CELE_F33H2.6 (Regulator of microtubule dynamics protein 1), Caenorhabditis elegans [O62216]

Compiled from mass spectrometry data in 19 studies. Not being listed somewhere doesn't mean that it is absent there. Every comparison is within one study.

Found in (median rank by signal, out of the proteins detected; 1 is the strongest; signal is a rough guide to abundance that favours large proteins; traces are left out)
- larva — no. 880 of 3300 (1 study)
- intestine — no. 760 of 2100 (1 study)
- dauer larva — no. 1100 of 3100 (1 study)
- whole animal — no. 1700 of 5000 (3 studies, 1600 to 2500)
- gonad — no. 1200 of 2500 (1 study)
- whole body — no. 1800 of 5100 (5 studies, 1300 to 2500)
- whole organism — no. 1700 of 4500 (5 studies, 1200 to 3500)
- young adult — no. 2300 of 4900 (3 studies, 770 to 2900)

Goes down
- insoluble protein aggregates from Caenorhabditis elegans | day 6 vs day 0, wild type | 2.5× (n=3)
- whole adult C. elegans worms | day 5 vs day 1 of adulthood, wild type | 1.6× (n=4)
- whole adult C. elegans worms | day 15 vs day 1 of adulthood, wild type | 2.5× (n=4)

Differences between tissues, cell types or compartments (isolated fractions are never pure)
- Caenorhabditis elegans | gonad vs intestine, single-worm tissue | 2.9× lower (n=6)
- Caenorhabditis elegans | gonad vs intestine, tissue pooled from five worms | 3× lower (n=4)